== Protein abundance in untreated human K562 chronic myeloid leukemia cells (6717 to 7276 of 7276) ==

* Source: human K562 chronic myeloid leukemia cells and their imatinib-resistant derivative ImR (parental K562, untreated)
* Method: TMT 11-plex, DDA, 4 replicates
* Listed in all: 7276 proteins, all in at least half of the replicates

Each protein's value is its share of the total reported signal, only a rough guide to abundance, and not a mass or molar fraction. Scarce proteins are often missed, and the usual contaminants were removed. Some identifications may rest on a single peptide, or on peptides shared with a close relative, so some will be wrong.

gene name	accession	amount (ppm)	detected in
SAPCD2	Q86UD0	0.44	4/4
CENPM	Q9NSP4	0.44	2/4
MIB2	Q96AX9	0.44	4/4
HSP90AA2P	Q14568	0.44	2/4
SMIM19	Q96E16	0.44	4/4
CPED1	A4D0V7	0.44	2/4
DMAC1	Q96GE9	0.44	2/4
TIGD2	Q4W5G0	0.44	2/4
HROB	Q8N3J3	0.43	2/4
ZFP36L1	Q07352	0.43	2/4
BLOC1S4	Q9NUP1	0.43	4/4
PPIAL4H	A0A075B767	0.43	4/4
JAK2	O60674	0.43	2/4
MFSD9	Q8NBP5	0.43	2/4
CISD3	P0C7P0	0.43	2/4
KDELR3	O43731	0.43	2/4
PANK1	Q8TE04	0.43	4/4
EMSY	Q7Z589	0.43	2/4
MYBL2	P10244	0.43	2/4
TNIP2	Q8NFZ5	0.43	2/4
ALDOB	P05062	0.42	2/4
CHST14	Q8NCH0	0.42	2/4
PLPP1	O14494	0.42	4/4
CCND3	P30281	0.42	2/4
BTD	P43251	0.42	2/4
ACTMAP	Q5BKX5	0.42	2/4
FAR2	Q96K12	0.42	2/4
EDARADD	Q8WWZ3	0.41	2/4
HMBOX1	Q6NT76	0.41	2/4
METTL9	Q9H1A3	0.41	4/4
CHD6	Q8TD26	0.41	2/4
PRR3	P79522	0.41	2/4
HSD17B7	P56937	0.41	4/4
OSBP2	Q969R2	0.4	2/4
SIX4	Q9UIU6	0.4	2/4
MICA	Q29983	0.4	2/4
TBL1Y	Q9BQ87	0.4	4/4
PAAT	Q9H8K7	0.4	2/4
G6PC3	Q9BUM1	0.4	2/4
TFPI2	P48307	0.4	4/4
COLEC11	Q9BWP8	0.4	2/4
GKAP1	Q5VSY0	0.4	4/4
CRISPLD1	Q9H336	0.4	2/4
TLN2	Q9Y4G6	0.4	4/4
ZHX1-C8orf76	Q96EF9	0.39	2/4
CFD	P00746	0.39	2/4
STARD4	Q96DR4	0.39	2/4
PIGB	Q92521	0.39	4/4
TADA1	Q96BN2	0.39	2/4
GLT8D1	Q68CQ7	0.39	4/4
BAZ2B	Q9UIF8	0.39	4/4
R3HDM1	Q15032	0.39	2/4
PEA15	Q15121	0.39	2/4
BCKDK	O14874	0.39	2/4
PITPNM1	O00562	0.38	2/4
PAH	P00439	0.38	2/4
ANAPC16	Q96DE5	0.38	2/4
BRMS1L	Q5PSV4	0.38	2/4
FIZ1	Q96SL8	0.38	2/4
IFITM2	Q01629	0.38	2/4
CLC	Q05315	0.38	2/4
DMAC2L	Q99766	0.38	2/4
SMPD2	O60906	0.38	2/4
RGCC	Q9H4X1	0.38	2/4
NMNAT3	Q96T66	0.37	2/4
PHOX2B	Q99453	0.37	2/4
ZHX3	Q9H4I2	0.37	2/4
TAF10	Q12962	0.37	2/4
FOXJ2	Q9P0K8	0.37	2/4
TMEM177	Q53S58	0.37	2/4
LMO4	P61968	0.37	2/4
MTFR2	Q6P444	0.37	2/4
ZBTB12	Q9Y330	0.36	2/4
RNPC3	Q96LT9	0.36	2/4
NXN	Q6DKJ4	0.36	4/4
ZNF670	Q9BS34	0.36	4/4
BPGM	P07738	0.36	4/4
ZKSCAN4	Q969J2	0.36	2/4
TAF3	Q5VWG9	0.36	2/4
SLC36A1	Q7Z2H8	0.36	2/4
SP110	Q9HB58	0.35	2/4
S100PBP	Q96BU1	0.35	2/4
AP5S1	Q9NUS5	0.35	2/4
ZNF275	Q9NSD4	0.35	2/4
MFSD5	Q6N075	0.34	2/4
METTL21A	Q8WXB1	0.34	4/4
CSPP1	Q1MSJ5	0.34	2/4
PACSIN1	Q9BY11	0.34	2/4
SIX5	Q8N196	0.34	2/4
DPH7	Q9BTV6	0.34	2/4
GPX1	P07203	0.33	4/4
ATRIP	Q8WXE1	0.33	2/4
MTNAP1	Q9BSJ5	0.33	2/4
ANKRD40	Q6AI12	0.33	2/4
EPB41L1	Q9H4G0	0.33	2/4
KIZ	Q2M2Z5	0.33	2/4
TIMM8B	Q9Y5J9	0.33	2/4
NAA80	Q93015	0.33	2/4
BBX	Q8WY36	0.33	4/4
SECISBP2L	Q93073	0.32	2/4
PKN3	Q6P5Z2	0.32	2/4
OSGEPL1	Q9H4B0	0.32	2/4
AZGP1	P25311	0.32	2/4
COX6C	P09669	0.32	2/4
FOSL1	P15407	0.32	2/4
ESPN	B1AK53	0.32	2/4
STK25	O00506	0.32	2/4
GNPTG	Q9UJJ9	0.32	2/4
GPRASP2	Q96D09	0.32	2/4
ENTPD7	Q9NQZ7	0.31	2/4
ZDHHC20	Q5W0Z9	0.31	2/4
NDUFAF5	Q5TEU4	0.31	2/4
PDZD11	Q5EBL8	0.31	2/4
ZNF526	Q8TF50	0.31	2/4
DNAJB9	Q9UBS3	0.31	2/4
FAM199X	Q6PEV8	0.31	2/4
ARL3	P36405	0.31	2/4
CDCA3	Q99618	0.31	2/4
C1orf159	Q96HA4	0.31	2/4
KATNAL1	Q9BW62	0.31	2/4
CAMK1	Q14012	0.31	4/4
ARHGAP24	Q8N264	0.31	4/4
RFLNB	Q8N5W9	0.31	2/4
PLA2G12A	Q9BZM1	0.31	2/4
ANKRD16	Q6P6B7	0.31	2/4
ZNF410	Q86VK4	0.31	2/4
NACC2	Q96BF6	0.31	2/4
VMA12	Q8N511	0.3	2/4
CDK11A	Q9UQ88	0.3	2/4
DUSP3	P51452	0.3	2/4
ORAI2	Q96SN7	0.3	2/4
ZNF616	Q08AN1	0.3	2/4
HDAC5	Q9UQL6	0.3	2/4
KRIT1	O00522	0.3	2/4
POLR1H	Q9P1U0	0.3	2/4
TPGS1	Q6ZTW0	0.3	2/4
DUSP11	O75319	0.3	2/4
SARAF	Q96BY9	0.29	2/4
TMEM104	Q8NE00	0.29	2/4
PALS1	Q8N3R9	0.29	2/4
HIVEP1	P15822	0.29	4/4
BBS4	Q96RK4	0.29	2/4
RTTN	Q86VV8	0.29	2/4
SNX29	Q8TEQ0	0.29	2/4
TMEM101	Q96IK0	0.29	2/4
ADAMTS13	Q76LX8	0.29	2/4
SPIN1	Q9Y657	0.28	2/4
SURF2	Q15527	0.28	2/4
POLR2I	P36954	0.28	2/4
TFE3	P19532	0.28	2/4
PDGFC	Q9NRA1	0.28	2/4
CUEDC2	Q9H467	0.28	2/4
OPA3	Q9H6K4	0.28	2/4
VANGL2	Q9ULK5	0.28	2/4
FGFR3	P22607	0.28	2/4
PIAS2	O75928	0.28	2/4
NEO1	Q92859	0.27	2/4
B3GNT5	Q9BYG0	0.27	2/4
GOLM1	Q8NBJ4	0.27	2/4
SLC31A1	O15431	0.27	2/4
DPYS	Q14117	0.27	2/4
PLXNA2	O75051	0.27	2/4
ARHGAP39	Q9C0H5	0.27	2/4
POLR3GL	Q9BT43	0.27	2/4
PLXNA3	P51805	0.27	2/4
COL5A2	P05997	0.27	2/4
HGD	Q93099	0.27	2/4
PACS2	Q86VP3	0.26	2/4
SLC16A10	Q8TF71	0.26	2/4
KIF1C	O43896	0.26	2/4
NEFH	P12036	0.26	2/4
P3H3	Q8IVL6	0.26	4/4
ZNF808	Q8N4W9	0.26	2/4
KBTBD4	Q9NVX7	0.26	2/4
MARCKS	P29966	0.26	4/4
NID1	P14543	0.26	4/4
LENG1	Q96BZ8	0.26	2/4
NEBL	O76041	0.26	2/4
AP4S1	Q9Y587	0.26	2/4
CETN3	O15182	0.26	2/4
RAB3IP	Q96QF0	0.26	2/4
AMD1	P17707	0.26	2/4
NDUFA3	O95167	0.26	2/4
ZMYM6	O95789	0.26	2/4
E2F8	A0AVK6	0.25	2/4
TAP1	Q03518	0.25	2/4
DRAM2	Q6UX65	0.25	2/4
TRAPPC5	Q8IUR0	0.25	2/4
ATP1A3	P13637	0.25	2/4
CENPN	Q96H22	0.25	4/4
CDH6	P55285	0.25	2/4
ABCA7	Q8IZY2	0.25	2/4
GATA2	P23769	0.25	2/4
BBS7	Q8IWZ6	0.25	2/4
TOPORS	Q9NS56	0.25	2/4
TOB2	Q14106	0.25	2/4
NET1	Q7Z628	0.25	2/4
GALNS	P34059	0.25	2/4
PITPNM2	Q9BZ72	0.25	2/4
RBKS	Q9H477	0.25	2/4
MMGT1	Q8N4V1	0.25	2/4
DNAJC19	Q96DA6	0.25	2/4
PABPC3	Q9H361	0.24	2/4
ZNF174	Q15697	0.24	2/4
TMEM175	Q9BSA9	0.24	2/4
DDR2	Q16832	0.24	2/4
CNOT8	Q9UFF9	0.24	2/4
PIGN	O95427	0.24	2/4
DUS4L	O95620	0.24	2/4
NDST2	P52849	0.24	2/4
RAD51	Q06609	0.24	2/4
TMEM14DP	A8MWL7	0.24	4/4
CMPK2	Q5EBM0	0.24	2/4
EEF1AKMT1	Q8WVE0	0.24	4/4
PLEKHM1	Q9Y4G2	0.23	2/4
RBIS	Q8N0T1	0.23	2/4
MUS81	Q96NY9	0.23	2/4
MEX3C	Q5U5Q3	0.23	2/4
PARP4	Q9UKK3	0.23	2/4
NRGN	Q92686	0.23	2/4
TUBE1	Q9UJT0	0.23	4/4
SLC25A14	O95258	0.23	2/4
COMMD4	Q9H0A8	0.23	2/4
VAV2	P52735	0.23	2/4
BET1	O15155	0.22	2/4
COMMD3	Q9UBI1	0.22	2/4
MIF4GD	A9UHW6	0.22	2/4
SFT2D1	Q8WV19	0.22	2/4
CEP95	Q96GE4	0.22	4/4
UMAD1	C9J7I0	0.22	2/4
BCDIN3D	Q7Z5W3	0.22	2/4
GZF1	Q9H116	0.22	2/4
XRCC3	O43542	0.22	2/4
ZNF562	Q6V9R5	0.22	2/4
REN	P00797	0.22	2/4
FBH1	Q8NFZ0	0.21	2/4
MFSD12	Q6NUT3	0.21	2/4
NTS	P30990	0.21	2/4
METRNL	Q641Q3	0.21	2/4
MMADHC	Q9H3L0	0.21	2/4
CRAMP1	Q96RY5	0.21	2/4
HEPACAM2	A8MVW5	0.21	2/4
NDST1	P52848	0.21	2/4
FOXP1	Q9H334	0.2	2/4
HAGHL	Q6PII5	0.2	2/4
ZBTB2	Q8N680	0.2	2/4
ZNF564	Q8TBZ8	0.2	2/4
EDRF1	Q3B7T1	0.2	2/4
RNF168	Q8IYW5	0.2	4/4
SGO2	Q562F6	0.2	2/4
FAM177A1	Q8N128	0.2	4/4
PODXL2	Q9NZ53	0.2	2/4
TRMT2B	Q96GJ1	0.2	2/4
IGFBP3	P17936	0.2	2/4
ITGA4	P13612	0.2	2/4
PABPC1L2A	Q5JQF8	0.2	2/4
BET1L	Q9NYM9	0.2	2/4
GALT	P07902	0.2	2/4
RHBDD1	Q8TEB9	0.2	2/4
CHST10	O43529	0.2	2/4
ZNF462	Q96JM2	0.2	2/4
IMPACT	Q9P2X3	0.2	2/4
ZNF485	Q8NCK3	0.2	2/4
GBA2	Q9HCG7	0.19	2/4
ITPR2	Q14571	0.19	2/4
NEK2	P51955	0.19	2/4
PLAUR	Q03405	0.19	2/4
RNF185	Q96GF1	0.19	4/4
RRP36	Q96EU6	0.19	2/4
RPS26P11	Q5JNZ5	0.19	2/4
SKIC2	Q15477	0.19	2/4
GPATCH3	Q96I76	0.19	2/4
PABIR2	Q7Z309	0.19	2/4
OTUD3	Q5T2D3	0.19	2/4
ZNF668	Q96K58	0.19	2/4
MAST4	O15021	0.19	2/4
RBM20	Q5T481	0.19	2/4
SNX14	Q9Y5W7	0.19	2/4
SYTL1	Q8IYJ3	0.18	2/4
VPS13A	Q96RL7	0.18	2/4
DTX3L	Q8TDB6	0.18	2/4
ZNF618	Q5T7W0	0.18	2/4
CCRL2	O00421	0.18	2/4
STX10	O60499	0.18	2/4
HERC3	Q15034	0.18	2/4
PTAR1	Q7Z6K3	0.18	2/4
PPP1R13L	Q8WUF5	0.18	2/4
SNX24	Q9Y343	0.18	2/4
TULP3	O75386	0.18	2/4
ZNF581	Q9P0T4	0.18	2/4
GIPC3	Q8TF64	0.17	2/4
PAQR8	Q8TEZ7	0.17	2/4
JAG2	Q9Y219	0.17	4/4
SLC35A2	P78381	0.17	2/4
ECE1	P42892	0.17	2/4
TBC1D10A	Q9BXI6	0.17	2/4
TMEM248	Q9NWD8	0.17	2/4
FXN	Q16595	0.17	2/4
CRTC1	Q6UUV9	0.17	2/4
POLI	Q9UNA4	0.17	2/4
TXNDC16	Q9P2K2	0.16	2/4
SLC2A13	Q96QE2	0.16	2/4
EPB42	P16452	0.16	2/4
RAB43	Q86YS6	0.16	2/4
ZNF431	Q8TF32	0.16	2/4
CLCN6	P51797	0.16	2/4
MYO18B	Q8IUG5	0.16	4/4
FGGY	Q96C11	0.16	2/4
SPP2	Q13103	0.16	2/4
NOTCH2	Q04721	0.16	4/4
STX2	P32856	0.16	2/4
FGF2	P09038	0.16	2/4
ZKSCAN3	Q9BRR0	0.16	2/4
ACSS3	Q9H6R3	0.16	2/4
EEF1AKMT2	Q5JPI9	0.16	2/4
CHPF	Q8IZ52	0.15	2/4
PPP1R15B	Q5SWA1	0.15	2/4
SLC35B4	Q969S0	0.15	2/4
NGRN	Q9NPE2	0.15	4/4
KLHL42	Q9P2K6	0.15	2/4
TMEM39B	Q9GZU3	0.15	2/4
RNF130	Q86XS8	0.15	2/4
THTPA	Q9BU02	0.15	2/4
CCM2	Q9BSQ5	0.15	2/4
ANKIB1	Q9P2G1	0.15	2/4
ANKRD39	Q53RE8	0.15	2/4
PGS1	Q32NB8	0.15	2/4
MROH1	Q8NDA8	0.15	2/4
PRADC1	Q9BSG0	0.15	2/4
BLZF1	Q9H2G9	0.15	2/4
TAF11	Q15544	0.14	2/4
KLHL26	Q53HC5	0.14	2/4
PPTC7	Q8NI37	0.14	2/4
CCNQ	Q8N1B3	0.14	2/4
FAM83G	A6ND36	0.14	2/4
HJURP	Q8NCD3	0.14	2/4
P3H4	Q92791	0.14	2/4
ZSCAN31	Q96LW9	0.14	2/4
S100P	P25815	0.14	4/4
TMEM131L	A2VDJ0	0.14	2/4
CDH5	P33151	0.14	2/4
MGAT3	Q09327	0.14	2/4
PFN2	P35080	0.14	2/4
HSCB	Q8IWL3	0.14	2/4
BTRC	Q9Y297	0.14	2/4
MRPS7	Q9Y2R9	0.14	2/4
PSMC3IP	Q9P2W1	0.14	2/4
ZNF7	P17097	0.13	2/4
SDCCAG8	Q86SQ7	0.13	2/4
ATP1B4	Q9UN42	0.13	2/4
PPP1R3D	O95685	0.13	2/4
WASH6P	Q9NQA3	0.13	2/4
DYNC2LI1	Q8TCX1	0.13	2/4
TBC1D2B	Q9UPU7	0.13	2/4
USP37	Q86T82	0.13	2/4
RASAL2	Q9UJF2	0.13	4/4
WASF1	Q92558	0.13	2/4
GK5	Q6ZS86	0.13	2/4
ZNF397	Q8NF99	0.13	2/4
CNOT9	Q92600	0.13	2/4
ORC6	Q9Y5N6	0.13	2/4
ASRGL1	Q7L266	0.13	2/4
ZNF282	Q9UDV7	0.13	2/4
TRAF5	O00463	0.12	2/4
A1CF	Q9NQ94	0.12	2/4
TRAK1	Q9UPV9	0.12	2/4
CTNNB1	P35222	0.12	2/4
FOXM1	Q08050	0.12	2/4
ITGAM	P11215	0.12	4/4
TMEM183A	Q8IXX5	0.12	2/4
TBC1D17	Q9HA65	0.12	2/4
CTNNAL1	Q9UBT7	0.12	2/4
ATP5PF	P18859	0.12	2/4
PM20D2	Q8IYS1	0.12	2/4
PHLPP1	O60346	0.12	2/4
DLG3	Q92796	0.12	2/4
THEM6	Q8WUY1	0.12	2/4
ZSCAN25	Q6NSZ9	0.11	2/4
ZNF444	Q8N0Y2	0.11	2/4
RNF187	Q5TA31	0.11	2/4
C1QTNF3	Q9BXJ4	0.11	2/4
PDP2	Q9P2J9	0.11	2/4
ZNF850	A8MQ14	0.11	2/4
ALDH7A1	P49419	0.11	2/4
KPNA5	O15131	0.11	2/4
YEATS4	O95619	0.11	2/4
PCNX3	Q9H6A9	0.11	2/4
TRIM26	Q12899	0.11	2/4
NAT2	P11245	0.11	2/4
MPLKIP	Q8TAP9	0.11	2/4
C1orf43	Q9BWL3	0.11	2/4
SLC35C2	Q9NQQ7	0.1	2/4
CMC1	Q7Z7K0	0.1	2/4
MFSD8	Q8NHS3	0.1	2/4
DGUOK	Q16854	0.1	2/4
ULK1	O75385	0.1	2/4
SENP8	Q96LD8	0.1	2/4
NEK3	P51956	0.1	4/4
MEIOB	Q8N635	0.1	2/4
NRBP2	Q9NSY0	0.1	2/4
KPTN	Q9Y664	0.098	2/4
CDH2	P19022	0.098	2/4
RAB20	Q9NX57	0.097	2/4
ZNF91	Q05481	0.097	2/4
MOSPD3	O75425	0.096	2/4
DHDDS	Q86SQ9	0.096	2/4
CEP78	Q5JTW2	0.095	2/4
GLTP	Q9NZD2	0.093	2/4
DDAH1	O94760	0.093	2/4
SLC25A26	Q70HW3	0.093	2/4
LRRC8C	Q8TDW0	0.092	2/4
PARP14	Q460N5	0.092	2/4
TMEM231	Q9H6L2	0.088	2/4
CPTP	Q5TA50	0.088	2/4
ARHGAP19	Q14CB8	0.087	2/4
ZBTB1	Q9Y2K1	0.087	2/4
ALG12	Q9BV10	0.087	2/4
SGO1	Q5FBB7	0.087	4/4
KLHL8	Q9P2G9	0.085	2/4
RILPL1	Q5EBL4	0.084	4/4
METTL15	A6NJ78	0.084	2/4
RNFT1	Q5M7Z0	0.083	2/4
TRAPPC6B	Q86SZ2	0.083	2/4
MFSD3	Q96ES6	0.081	2/4
NRP1	O14786	0.08	2/4
FGD6	Q6ZV73	0.079	2/4
MLLT6	P55198	0.079	4/4
LAMA5	O15230	0.078	2/4
GARRE1	O15063	0.077	2/4
USP6NL	Q92738	0.077	2/4
SRXN1	Q9BYN0	0.076	2/4
ZNF200	P98182	0.073	2/4
CYTH2	Q99418	0.073	2/4
ABCB9	Q9NP78	0.072	2/4
PALM2AKAP2	Q9Y2D5	0.072	2/4
ZNF697	Q5TEC3	0.072	2/4
VHL	P40337	0.071	2/4
HABP4	Q5JVS0	0.07	2/4
VMP1	Q96GC9	0.07	2/4
CAMKK2	Q96RR4	0.069	2/4
MAGEA3	P43357	0.069	2/4
DCLRE1A	Q6PJP8	0.067	2/4
FMNL3	Q8IVF7	0.066	2/4
TIMM10B	Q9Y5J6	0.066	4/4
TRIM47	Q96LD4	0.065	2/4
E2F7	Q96AV8	0.065	2/4
RAP2A	P10114	0.063	2/4
ALDH8A1	Q9H2A2	0.063	2/4
MIEF2	Q96C03	0.063	2/4
SUSD1	Q6UWL2	0.063	2/4
GTF3A	Q92664	0.062	2/4
CNN1	P51911	0.061	2/4
CTTNBP2NL	Q9P2B4	0.06	4/4
GSTZ1	O43708	0.058	4/4
C1orf50	Q9BV19	0.057	2/4
LGALS9	O00182	0.056	2/4
BLOC1S2	Q6QNY1	0.056	2/4
RESF1	Q9HCM1	0.056	4/4
TTC33	Q6PID6	0.055	2/4
MAPK7	Q13164	0.054	2/4
TRAF3	Q13114	0.052	2/4
KATNBL1	Q9H079	0.052	2/4
BARD1	Q99728	0.051	2/4
ARHGAP10	A1A4S6	0.05	2/4
MIS18BP1	Q6P0N0	0.05	2/4
ZNF771	Q7L3S4	0.05	2/4
LAMB2	P55268	0.048	2/4
CYHR1	Q6ZMK1	0.047	2/4
CXXC5	Q7LFL8	0.046	2/4
ZFAND5	O76080	0.046	2/4
SOCS2	O14508	0.045	2/4
ZNF600	Q6ZNG1	0.044	2/4
SP4	Q02446	0.044	2/4
BORA	Q6PGQ7	0.044	2/4
DDA1	Q9BW61	0.043	2/4
ADAT3	Q96EY9	0.043	2/4
ANKDD1A	Q495B1	0.042	4/4
R3HDM2	Q9Y2K5	0.042	2/4
FGF13	Q92913	0.042	2/4
WNK4	Q96J92	0.04	2/4
MGAT5	Q09328	0.04	2/4
SEMG1	P04279	0.039	2/4
PIP5K1B	O14986	0.038	2/4
LMBR1	Q8WVP7	0.038	2/4
PAOX	Q6QHF9	0.038	2/4
TSPYL6	Q8N831	0.037	2/4
ULK3	Q6PHR2	0.037	2/4
STARD8	Q92502	0.036	2/4
PGAP6	Q9HCN3	0.036	2/4
TBC1D31	Q96DN5	0.036	2/4
DSC2	Q02487	0.036	2/4
PPP3CC	P48454	0.035	2/4
FCF1	Q9Y324	0.035	2/4
MAFG	O15525	0.035	2/4
KLHDC10	Q6PID8	0.034	2/4
TAF1B	Q53T94	0.034	2/4
GRK4	P32298	0.033	2/4
SLC45A4	Q5BKX6	0.033	2/4
ZBTB10	Q96DT7	0.033	2/4
MCRIP2	Q9BUT9	0.033	2/4
CELSR2	Q9HCU4	0.033	2/4
SPIN2A	Q99865	0.032	2/4
ZNF14	P17017	0.032	2/4
CARS2	Q9HA77	0.031	2/4
ZNF440	Q8IYI8	0.031	2/4
PET100	P0DJ07	0.031	2/4
ZNF806	P0C7X5	0.031	2/4
CITED2	Q99967	0.031	2/4
TMEM126B	Q8IUX1	0.03	2/4
APOBEC3F	Q8IUX4	0.03	2/4
VGF	O15240	0.03	2/4
RNF7	Q9UBF6	0.029	2/4
CPN1	P15169	0.029	2/4
ENKD1	Q9H0I2	0.029	2/4
APOBEC3D	Q96AK3	0.029	2/4
SIRPA	P78324	0.029	2/4
ELOF1	P60002	0.028	2/4
FAM171A2	A8MVW0	0.028	2/4
SMCR8	Q8TEV9	0.028	2/4
FERMT2	Q96AC1	0.027	2/4
ZMYM5	Q9UJ78	0.027	2/4
S100A8	P05109	0.027	2/4
SLC39A1	Q9NY26	0.027	2/4
SMAGP	Q0VAQ4	0.026	2/4
MIIP	Q5JXC2	0.026	2/4
PPDPF	Q9H3Y8	0.026	2/4
ZDHHC14	Q8IZN3	0.026	2/4
TG	P01266	0.026	2/4
NABP1	Q96AH0	0.026	2/4
TRAPPC2L	Q9UL33	0.026	2/4
SCLT1	Q96NL6	0.025	2/4
NIPA2	Q8N8Q9	0.025	2/4
CERS5	Q8N5B7	0.025	2/4
ASB6	Q9NWX5	0.025	2/4
BRIP1	Q9BX63	0.025	2/4
TAF1C	Q15572	0.024	2/4
ZNF761	Q86XN6	0.024	2/4
FNIP2	Q9P278	0.024	2/4
GINM1	Q9NU53	0.023	2/4
SLX4	Q8IY92	0.023	2/4
ZFP1	Q6P2D0	0.023	2/4
MCPH1	Q8NEM0	0.023	2/4
SUV39H2	Q9H5I1	0.023	2/4
CCNE2	O96020	0.023	2/4
GID4	Q8IVV7	0.022	2/4
GET1	O00258	0.022	2/4
NOTCH3	Q9UM47	0.02	2/4
HPSE	Q9Y251	0.019	2/4
EGR1	P18146	0.019	2/4
COMMD7	Q86VX2	0.019	2/4
POM121	Q96HA1	0.018	2/4
RGS20	O76081	0.017	2/4
TATDN3	Q17R31	0.016	2/4
MAGEB16	A2A368	0.015	2/4
LRP12	Q9Y561	0.013	2/4
CYP2S1	Q96SQ9	0.012	2/4
SLC16A7	O60669	0.0089	2/4
PLA2G2D	Q9UNK4	0.0074	2/4
ENAH	Q8N8S7	0.004	2/4
ZNF521	Q96K83	0.0039	2/4